== mraZ (Transcriptional regulator MraZ) in Bordetella pertussis [Q7VUP5] ==

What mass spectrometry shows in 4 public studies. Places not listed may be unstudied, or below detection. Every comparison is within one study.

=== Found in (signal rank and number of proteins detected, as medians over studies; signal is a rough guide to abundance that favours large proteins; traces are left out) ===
cultured cells  no. 380 of 1500 (4 studies, 290 to 660)

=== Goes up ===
hfq deletion vs wild type, both in iron-depleted medium — Bordetella pertussis Tohama I cultured in Steiner-Scholte medium — 1.6x (n=4)

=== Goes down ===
iron-depleted vs iron-replete medium, wild type — Bordetella pertussis Tohama I cultured in Steiner-Scholte medium — 2.9x (n=4)
iron-depleted vs iron-replete medium, hfq mutant — Bordetella pertussis Tohama I cultured in Steiner-Scholte medium — 1.9x (n=4)